Dnali1 (Axonemal dynein light intermediate polypeptide 1) in Mus musculus [Q8BVN8]

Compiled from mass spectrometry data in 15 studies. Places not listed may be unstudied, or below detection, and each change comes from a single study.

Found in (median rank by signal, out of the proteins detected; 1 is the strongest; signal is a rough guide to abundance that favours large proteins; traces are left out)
• sperm [rank 360 of 4200 (3 studies, 270 to 1100)]
• round spermatids [rank 480 of 6100 (2 studies, 270 to 690)]
• testis [rank 920 of 4400 (7 studies, 410 to 1500)]
• astrocytes [rank 3500 of 6200 (1 study)]
• forebrain [rank 4500 of 7600 (1 study)]

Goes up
• sorted male germ cells from mouse testis | early diplotene vs late pachytene spermatocytes | 2× (n=3)

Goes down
• testis of 11-month-old male mice | human aromatase overexpression (AROM+) vs wild type | 2.8× (n=3)
• testes of adult mice | Mov10l1 conditional knockout vs littermate control | 2.9× (n=5)
• testis of six-week-old male C57 mice | NHWD870 (4 mg/kg, 3 weeks) vs untreated | 1.7× (n=3)